# Plasmodium falciparum blood-stage proteins captured by a salinipostin A alkyne probe versus a DMSO control

Salinipostin A is a bicyclic phosphotriester natural product from a marine bacterium that kills malaria parasites. Its phosphotriester can covalently modify the active-site serine of hydrolase enzymes. Cultured W2 blood-stage parasites were treated with an alkyne-tagged version of the compound or with DMSO alone. Parasite lysates were then clicked to biotin azide, enriched on streptavidin beads and digested for MudPIT analysis, so proteins found only with the probe are candidate covalent targets.

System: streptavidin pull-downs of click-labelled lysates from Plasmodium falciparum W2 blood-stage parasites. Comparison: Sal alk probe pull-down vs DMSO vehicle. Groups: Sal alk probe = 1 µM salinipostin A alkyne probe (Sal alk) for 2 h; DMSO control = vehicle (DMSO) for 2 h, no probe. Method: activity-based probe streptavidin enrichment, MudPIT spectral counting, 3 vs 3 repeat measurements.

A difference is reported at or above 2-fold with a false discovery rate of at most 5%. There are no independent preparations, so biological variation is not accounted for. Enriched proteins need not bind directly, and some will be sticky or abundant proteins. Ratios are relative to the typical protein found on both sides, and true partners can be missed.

Of 385 proteins compared, 11 were enriched.

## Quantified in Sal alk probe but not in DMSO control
gene	name	replicates detected
PF3D7_0709700	Prodrug activation and resistance esterase	3/3
PF3D7_1328500	Alpha/beta-hydrolase, putative	3/3
PF3D7_0209100	Patatin-like phospholipase, putative	3/3
PF3D7_1001600	Exported lipase 2	3/3
PF3D7_1358000	Patatin-like phospholipase, putative	3/3
PF3D7_1116100	Serine esterase, putative	3/3
PF3D7_1038900	Esterase, putative	3/3
PF3D7_1134500	GPI inositol-deacylase	3/3
PF3D7_1306200	Alpha/beta hydrolase	3/3
PF3D7_0818600	BEM46-like protein, putative	3/3
PF3D7_0805000	Alpha/beta hydrolase, putative	3/3

The proteins listed are all serine hydrolases, including esterases, patatin-like phospholipases, an exported lipase, a GPI inositol-deacylase and the prodrug activation and resistance esterase. This fits covalent modification of catalytic serines. PF3D7_1038900 is a parasite homologue of human monoacylglycerol lipase. The three replicates per condition are technical repeats from a single culture each, not independent biological replicates.